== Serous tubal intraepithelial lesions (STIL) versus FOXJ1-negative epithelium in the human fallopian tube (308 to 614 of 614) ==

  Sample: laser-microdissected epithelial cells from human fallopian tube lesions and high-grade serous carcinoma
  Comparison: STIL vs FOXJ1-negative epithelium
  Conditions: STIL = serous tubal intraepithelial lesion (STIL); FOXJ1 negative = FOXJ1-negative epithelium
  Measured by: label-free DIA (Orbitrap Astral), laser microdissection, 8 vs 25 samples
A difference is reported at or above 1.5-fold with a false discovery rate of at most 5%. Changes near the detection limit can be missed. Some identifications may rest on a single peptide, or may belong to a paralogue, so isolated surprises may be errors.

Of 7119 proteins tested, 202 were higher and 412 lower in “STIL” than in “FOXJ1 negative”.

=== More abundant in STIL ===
gene,fold_change,consistent_replicates,q
MTHFD1,1.6x,8/8,0.007
ACOT7,1.6x,8/8,0.03
SARDH,1.6x,6/6,0.02
NCL,1.6x,8/8,0.001
SLC25A24,1.6x,7/8,0.004
DBN1,1.6x,7/8,0.007
GTPBP6,1.6x,8/8,0.02
FBL,1.6x,8/8,0.003
NOLC1,1.6x,8/8,0.007
TJP1,1.6x,8/8,0.04
NEMP1,1.6x,7/8,0.03
SRFBP1,1.6x,8/8,0.002
PM20D2,1.6x,7/8,0.01
UTP14A,1.5x,8/8,0.001
SLC25A22,1.5x,8/8,0.0005
ACOX2,1.5x,7/8,0.05
TRIM28,1.5x,8/8,0.001
BCKDHA,1.5x,7/8,0.001
TIMM29,1.5x,8/8,0.002
SNRPF,1.5x,8/8,0.02
RCOR3,1.5x,8/8,0.005
POGLUT1,1.5x,8/8,0.0001
GGT7,1.5x,8/8,0.004
BCAT2,1.5x,8/8,0.001
TMCC3,1.5x,6/6,0.01
NIPSNAP1,1.5x,8/8,0.02
NTHL1,1.5x,7/8,0.05
COA7,1.5x,7/8,0.02
DNAJC19,1.5x,8/8,0.0005
AGPAT5,1.5x,7/8,0.03
DDX52,1.5x,8/8,0.007
KYAT3,1.5x,8/8,0.001
POLR1E,1.5x,7/8,0.04
CBX3,1.5x,8/8,6e-05
NOP10,1.5x,7/8,0.03
HP1BP3,1.5x,8/8,0.003
CENPA,1.5x,7/8,0.01
AK4,1.5x,7/8,0.03
GTF2I,1.5x,8/8,0.003
DCAF13,1.5x,8/8,0.02
HACD2,1.5x,8/8,0.01
KNOP1,1.5x,7/8,0.02
TRAP1,1.5x,8/8,2e-05
DKC1,1.5x,7/8,0.005
PRXL2A,1.5x,8/8,7e-05
TRMT10C,1.5x,8/8,4e-05
NOP2,1.5x,8/8,0.001
FOXK1,1.5x,7/8,0.009
DBT,1.5x,8/8,0.0006
URB2,1.5x,8/8,0.001
URB1,1.5x,8/8,0.006
TIMM22,1.5x,8/8,0.004
VMA21,1.5x,6/7,0.02

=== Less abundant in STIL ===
gene,fold_change,consistent_replicates,q
IFT70A,2x,8/8,0.002
IFT57,2x,6/6,0.003
GAA,2x,6/8,0.003
PDLIM4,2x,7/7,0.003
FZD6,2x,4/4,0.02
B9D1,2x,6/6,0.01
STAT3,2x,8/8,7e-08
DUSP3,2x,8/8,2e-06
TMEM67,2x,6/6,0.02
DNAJA4,2x,6/7,0.03
NOSTRIN,2x,5/6,0.01
CHMP6,2x,7/8,0.0001
FUCA1,2x,8/8,0.001
WDR35,2x,8/8,0.0003
VPS36,2x,8/8,3e-08
MYO6,2x,8/8,4e-05
PTPRK,1.9x,8/8,3e-05
IFT122,1.9x,8/8,0.0007
POC1B,1.9x,5/5,0.02
EZR,1.9x,8/8,0.0001
TDRD7,1.9x,4/4,0.01
DUSP22,1.9x,5/5,0.01
MAOA,1.9x,6/8,0.02
PNP,1.9x,7/8,0.04
GLIPR2,1.9x,7/8,0.003
HRAS,1.9x,8/8,0.008
IFT25,1.9x,8/8,0.001
ITGB4,1.9x,8/8,0.001
IFT46,1.9x,5/5,0.02
STXBP1,1.9x,8/8,5e-05
PLCB4,1.9x,6/6,0.02
PREX1,1.9x,7/7,0.005
APOBEC3G,1.9x,8/8,0.0003
MSI2,1.9x,7/8,4e-05
NUCB2,1.9x,8/8,0.008
NAAA,1.9x,5/5,0.03
CORO2B,1.9x,7/8,0.007
DYNC2H1,1.9x,8/8,0.002
OSTF1,1.8x,8/8,4e-05
ALDH1A1,1.8x,8/8,0.002
AKR1D1,1.8x,7/8,0.002
SYTL1,1.8x,8/8,0.0004
TEX2,1.8x,5/6,0.02
HSBP1,1.8x,8/8,0.002
P4HA1,1.8x,7/8,0.002
APOL2,1.8x,6/7,0.01
CEP135,1.8x,7/8,0.02
IFT74,1.8x,8/8,0.003
SCRN2,1.8x,8/8,0.001
BAIAP2,1.8x,8/8,5e-06
IFT81,1.8x,8/8,0.01
RAB23,1.8x,6/8,0.01
GBA1,1.8x,7/8,0.002
LIG4,1.8x,7/7,0.004
ZZEF1,1.8x,8/8,2e-05
VPS25,1.8x,8/8,1e-05
IQGAP2,1.8x,6/8,0.03
MIEN1,1.8x,8/8,0.0005
CRACDL,1.8x,8/8,0.003
SNX7,1.8x,6/6,0.002
COASY,1.8x,8/8,3e-07
TBCD,1.8x,8/8,1e-05
WNK2,1.8x,7/7,0.01
BARGIN,1.8x,8/8,0.01
MYO1E,1.8x,8/8,0.0001
KRT19,1.8x,8/8,0.004
CNDP2,1.8x,8/8,2e-05
COPS7A,1.8x,8/8,1e-05
ACYP1,1.8x,8/8,0.002
SYNE1,1.8x,7/8,0.01
DYNC2I2,1.8x,6/6,0.03
ABI3BP,1.8x,4/4,0.04
DDAH1,1.8x,8/8,0.002
VWA5A,1.8x,7/8,0.004
GALNS,1.8x,6/8,0.02
NSF,1.8x,8/8,3e-07
AARSD1,1.7x,8/8,0.0002
CEP89,1.7x,7/7,0.003
QPRT,1.7x,7/7,0.04
TST,1.7x,6/8,0.001
PMM1,1.7x,5/5,0.01
DNAJC7,1.7x,8/8,2e-06
CNPY4,1.7x,6/6,0.01
IFT172,1.7x,8/8,0.003
ALCAM,1.7x,7/8,0.04
GALC,1.7x,8/8,0.01
ASAH1,1.7x,6/8,0.005
CYSTM1,1.7x,7/8,0.006
CDC42EP4,1.7x,7/8,5e-05
DHRS11,1.7x,7/8,0.007
DDR1,1.7x,8/8,0.0001
FARP2,1.7x,8/8,0.004
PIBF1,1.7x,8/8,0.01
NT5C,1.7x,8/8,3e-05
DHRS7B,1.7x,8/8,0.0009
WDR19,1.7x,6/6,0.002
CFAP298,1.7x,8/8,0.02
LLGL2,1.7x,7/8,0.0002
KIF13B,1.7x,8/8,4e-05
SNX33,1.7x,6/6,0.008
PTPRC,1.7x,7/8,0.04
LRP10,1.7x,7/7,0.02
KIF4A,1.7x,4/4,0.02
MYCBP,1.7x,8/8,0.001
PLS1,1.7x,4/4,0.03
SLC12A7,1.7x,7/7,0.03
GOSR1,1.7x,7/7,0.001
BBS5,1.7x,5/5,0.004
CORO7,1.7x,8/8,0.01
ACLY,1.7x,8/8,0.0002
IFT88,1.7x,8/8,0.003
GCLM,1.7x,8/8,0.01
UFC1,1.7x,8/8,0.0002
HCLS1,1.7x,8/8,0.03
MAPK13,1.7x,7/8,0.02
EML2,1.7x,8/8,0.0003
PITPNC1,1.7x,5/5,0.02
MYH10,1.7x,6/8,0.007
ANXA2,1.7x,7/8,0.001
ANAPC2,1.7x,8/8,5e-05
PCYT2,1.7x,8/8,0.001
UGDH,1.7x,8/8,0.002
PALMD,1.7x,6/6,0.03
LYN,1.7x,8/8,0.002
HECTD3,1.7x,8/8,1e-05
GSTZ1,1.7x,8/8,0.01
MAP2K4,1.6x,4/5,0.01
TOM1L2,1.6x,7/7,0.0007
PLEKHA6,1.6x,7/8,0.05
ALKBH5,1.6x,7/8,0.003
LZTFL1,1.6x,8/8,0.008
IFT52,1.6x,8/8,0.04
CYBC1,1.6x,6/6,0.03
GFPT1,1.6x,7/8,0.005
CDC42BPG,1.6x,8/8,0.005
ECHDC1,1.6x,8/8,5e-06
RAB20,1.6x,4/4,0.03
FBXW9,1.6x,6/7,0.006
TUBB4B,1.6x,8/8,0.001
HAGH,1.6x,8/8,0.01
STAT5A,1.6x,8/8,5e-06
ANKFY1,1.6x,8/8,6e-06
ANKMY2,1.6x,6/8,0.01
MNDA,1.6x,6/6,0.02
ARHGDIB,1.6x,8/8,0.01
RP2,1.6x,8/8,0.02
FAM3C,1.6x,8/8,0.003
SEPTIN9,1.6x,7/8,0.0001
S100A10,1.6x,7/8,0.03
DENND2D,1.6x,8/8,0.0001
GALNT2,1.6x,8/8,0.002
APPL2,1.6x,8/8,0.0005
ANXA1,1.6x,6/8,0.008
TCIRG1,1.6x,8/8,0.03
DIS3L2,1.6x,8/8,0.001
DPCD,1.6x,7/8,0.02
LAD1,1.6x,7/8,0.02
GALM,1.6x,8/8,0.005
NUFIP2,1.6x,7/8,0.0006
PPID,1.6x,8/8,0.005
LXN,1.6x,8/8,0.004
GALNT12,1.6x,6/7,0.02
GALNT4,1.6x,8/8,0.02
TRADD,1.6x,7/8,0.002
EML1,1.6x,8/8,0.0002
IL16,1.6x,7/7,0.03
ACOX1,1.6x,7/8,0.009
MYO18A,1.6x,6/8,0.004
CEP350,1.6x,6/7,0.03
ABCD4,1.6x,8/8,0.03
ATP6V1F,1.6x,7/8,0.002
COIL,1.6x,8/8,0.0003
PLEKHF2,1.6x,8/8,0.01
PRELP,1.6x,7/8,0.02
NUDC,1.6x,8/8,0.004
UCK1,1.6x,7/7,0.002
EPN2,1.6x,4/4,0.03
ARHGEF37,1.6x,7/8,0.02
MTNAP1,1.6x,5/5,0.04
CAB39L,1.6x,7/8,0.04
GNE,1.6x,7/8,0.003
COG2,1.6x,8/8,0.001
CEP120,1.6x,6/7,0.02
TPBG,1.6x,3/3,0.02
MPDU1,1.6x,6/8,0.007
FN3K,1.6x,8/8,0.0003
PRPSAP2,1.6x,8/8,0.0003
TTC21B,1.6x,8/8,0.004
COG1,1.6x,7/8,0.003
KATNIP,1.6x,5/5,0.04
P4HB,1.6x,8/8,0.0003
MPST,1.6x,6/8,0.004
RAB6B,1.6x,7/8,0.008
DSC2,1.6x,7/8,0.02
SCIN,1.6x,4/4,0.05
WASL,1.6x,7/8,0.005
GSDMD,1.6x,8/8,0.006
SIK3,1.6x,6/6,0.01
ABR,1.6x,7/8,0.0003
FBXL20,1.6x,8/8,0.0004
TRIM2,1.6x,7/8,0.001
RIN1,1.6x,6/6,0.02
NEDD4L,1.5x,8/8,0.002
TOM1,1.5x,8/8,0.003
IFT56,1.5x,8/8,0.01
RAI14,1.5x,7/8,0.004
CCDC8,1.5x,7/8,0.03
NFKBIB,1.5x,6/7,0.03
TMF1,1.5x,7/8,0.004
SARM1,1.5x,7/7,0.006
DNAJB6,1.5x,8/8,0.02
SLFN5,1.5x,8/8,0.004
CLTA,1.5x,8/8,0.0004
CNP,1.5x,7/8,0.0005
SETD7,1.5x,7/7,0.01
SYNGR2,1.5x,8/8,0.002
NAGA,1.5x,8/8,0.02
NCKAP1L,1.5x,6/7,0.05
SNF8,1.5x,8/8,0.0008
NIBAN2,1.5x,8/8,0.0005
WDR91,1.5x,7/8,0.007
PITPNA,1.5x,7/8,0.0007
TM9SF1,1.5x,7/8,0.006
ARFGEF3,1.5x,6/7,0.04
PSME3,1.5x,8/8,0.001
GNAQ,1.5x,7/8,0.0009
SCAMP4,1.5x,7/8,0.02
NAF1,1.5x,7/8,0.03
ACSS1,1.5x,7/8,0.03
GTPBP1,1.5x,8/8,6e-05
RNPEP,1.5x,8/8,0.001
EPB41L1,1.5x,8/8,0.0005
PFKFB2,1.5x,8/8,0.007
RHPN2,1.5x,7/8,0.01
CTDP1,1.5x,7/8,0.005
GOLM1,1.5x,8/8,0.02
HNMT,1.5x,8/8,0.004
S100A11,1.5x,7/8,0.01
PRPSAP1,1.5x,7/8,0.01
TUBG1,1.5x,7/8,0.0004
PACSIN2,1.5x,6/8,0.002
GMPPB,1.5x,8/8,0.01
CHKB,1.5x,7/8,0.03
LMO7,1.5x,7/8,0.02
RGS19,1.5x,5/6,0.04
ITGA3,1.5x,7/8,0.01
RILPL1,1.5x,5/7,0.03
CAT,1.5x,7/8,0.05
SRC,1.5x,8/8,0.002
GXYLT1,1.5x,7/8,0.03
PDLIM5,1.5x,6/8,0.01
ACTA1,1.5x,7/8,0.04
SHROOM3,1.5x,6/8,0.01
WNK1,1.5x,8/8,0.02